== Thr-Gly ==

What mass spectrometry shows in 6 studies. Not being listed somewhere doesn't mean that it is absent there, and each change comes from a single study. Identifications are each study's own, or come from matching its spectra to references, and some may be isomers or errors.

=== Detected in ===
- cultured cells (Eggerthella lenta)	1 study
- cultured cells (Fusobacterium nucleatum)	1 study
- feces (Homo sapiens)	1 study
- A549 cells (Homo sapiens)	1 study
- A549 cells (Homo sapiens with Rickettsia parkeri)	1 study
- small intestine lumen (microbial community with Homo sapiens)	1 study
- stool (microbial community with Homo sapiens)	1 study

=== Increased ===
- age 2 months vs birth, in feces of infants and young children: 1.7x (n=40)

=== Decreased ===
- Rickettsia parkeri infection (4 days) vs mock-infected, in human A549 cells: 2x (n=5)
- 16 weeks vs 3 weeks old, in cerebellum of male and female C57BL/6NCrl mice: 2.2x (n=16)
- compound 25 vs DMSO, in magnet-purified trophozoite-stage Plasmodium falciparum 3D7-infected human red blood cells: 1.8x (n=4)

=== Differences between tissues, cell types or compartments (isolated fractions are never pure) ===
- cerebellum vs cerebral cortex, both 16 weeks old, in Mus musculus: 2.2x lower (n=16)